## I79_020971 – Nucleophosmin, Cricetulus griseus

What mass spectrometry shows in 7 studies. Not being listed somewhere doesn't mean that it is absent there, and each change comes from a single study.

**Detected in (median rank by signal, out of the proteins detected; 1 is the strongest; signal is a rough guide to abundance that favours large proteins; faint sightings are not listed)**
• CHO-K1GS cells: no. 83 of 4700 (1 study)
• V79 cells: no. 89 of 2200 (1 study)
• CHO-K1 cells: no. 170 of 3700 (4 studies, 97 to 360)

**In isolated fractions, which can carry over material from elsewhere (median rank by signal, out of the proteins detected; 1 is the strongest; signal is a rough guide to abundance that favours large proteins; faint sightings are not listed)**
• CHO cells, subcellular fractions pooled: no. 140 of 4600 (1 study)
• CHO cells, culture medium: no. 140 of 1400 (1 study)

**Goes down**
• late death phase vs logarithmic phase [CHO-K1 suspension cells from bioreactor cultures]: 8.4-fold (n=2)

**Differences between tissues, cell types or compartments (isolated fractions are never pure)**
• small extracellular vesicles vs soluble host cell protein, late death phase [Cricetulus griseus CHO-K1 cells]: quantified only in HCP late death (n=2)